# SPAC57A7.07c, Uncharacterized protein C57A7.07c in Schizosaccharomyces pombe

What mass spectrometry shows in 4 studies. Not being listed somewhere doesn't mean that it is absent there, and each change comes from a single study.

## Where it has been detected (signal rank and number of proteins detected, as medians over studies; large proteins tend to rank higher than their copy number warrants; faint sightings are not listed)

• cultured cells; #1400 of 3000 (2 studies, 1200 to 1600)

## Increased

• phosphate-free medium for 8 h vs before starvation, in Schizosaccharomyces pombe whole-cell lysates: 1.6×
• phosphate-free medium for 12 h vs before starvation, in Schizosaccharomyces pombe whole-cell lysates: 1.6×
• phosphate-free medium for 24 h vs before starvation, in Schizosaccharomyces pombe whole-cell lysates: 1.8×
• phosphate starvation for 12 h vs phosphate-replete medium, in culture medium of Schizosaccharomyces pombe cells grown in defined synthetic medium for 12 h: 5× (n=3)